Mini-chromosome maintenance complex-binding protein (ETG1) in Arabidopsis thaliana

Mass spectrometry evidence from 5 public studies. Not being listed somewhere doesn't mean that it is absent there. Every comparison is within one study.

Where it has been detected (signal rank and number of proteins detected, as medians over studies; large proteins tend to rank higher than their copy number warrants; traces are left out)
* seedling: rank 3500 of 5800 (1 study)
* whole plant: rank 6600 of 10000 (1 study)

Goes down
* light-grown vs dark-grown, in Arabidopsis thaliana cell suspension cultures: 2x (n=4)
* carbon starvation vs control with carbon, in atg5 knockout, in Arabidopsis thaliana plants: 1.9x (n=4)
* nitrogen starvation vs control with nitrogen, in atg5 knockout, in Arabidopsis thaliana plants: 2.1x (n=4)

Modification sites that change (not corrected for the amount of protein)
* K146 ubiquitination (K-ε-GG) (Q501D5): dexamethasone (10 µM, 6 h, VND7 induction) vs mock, in VND7-VP16-GR line, in 10-day-old Arabidopsis thaliana seedlings: 2.9x lower (n=4)